**RRAS2, RAS related 2, Bos taurus**

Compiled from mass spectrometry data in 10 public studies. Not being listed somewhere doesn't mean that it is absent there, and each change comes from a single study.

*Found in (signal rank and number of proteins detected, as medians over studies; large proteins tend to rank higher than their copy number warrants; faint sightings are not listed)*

* kidney: no. 750 of 5200 (1 study)
* MDBK cells (Bos taurus with Caprine alphaherpesvirus 1): no. 790 of 3100 (1 study)
* MDBK cells: no. 800 of 3100 (1 study)
* endometrial epithelial cells: no. 700 of 1700 (1 study)
* blastocyst: no. 1100 of 2200 (2 studies, 1000 to 1100)
* embryo: no. 960 of 1700 (1 study)
* 8-12 cell embryo: no. 960 of 1600 (1 study)
* 4-6 cell embryo: no. 1000 of 1600 (1 study)
* granulosa cells: no. 1800 of 4100 (1 study)
* submandibular gland: no. 1700 of 3100 (1 study)
* testis: no. 2300 of 4400 (1 study)
* arcuate nucleus: no. 2400 of 4300 (1 study)